## rad25, Checkpoint signal transducer rad25, Schizosaccharomyces pombe

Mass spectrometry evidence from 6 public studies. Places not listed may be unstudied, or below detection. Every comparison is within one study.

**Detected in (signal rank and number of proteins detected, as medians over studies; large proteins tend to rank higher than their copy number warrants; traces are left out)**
  cultured cells | rank 240 of 1800 (4 studies, 120 to 290)

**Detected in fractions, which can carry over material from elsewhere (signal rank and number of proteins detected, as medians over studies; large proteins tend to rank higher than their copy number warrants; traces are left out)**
  cultured cells, culture medium | rank 260 of 2800 (1 study)

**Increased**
  fission yeast p41-nmt1:slp1 cells grown in EMM; thiamine (5 h, slp1 repression) vs 0 h: 1.6× (n=4)
  fission yeast p41-nmt1:slp1 cells grown in EMM; thiamine (6 h, slp1 repression) vs 0 h: 1.8× (n=4)
  Schizosaccharomyces pombe whole-cell lysates; phosphate-free medium for 4 h vs before starvation: 1.4×
  Schizosaccharomyces pombe whole-cell lysates; phosphate-free medium for 8 h vs before starvation: 1.7×
  Schizosaccharomyces pombe whole-cell lysates; phosphate-free medium for 12 h vs before starvation: 1.9×
  Schizosaccharomyces pombe whole-cell lysates; phosphate-free medium for 24 h vs before starvation: 1.9×
  culture medium of Schizosaccharomyces pombe cells grown in defined synthetic medium for 12 h; phosphate starvation for 12 h vs phosphate-replete medium: 3.2× (n=3)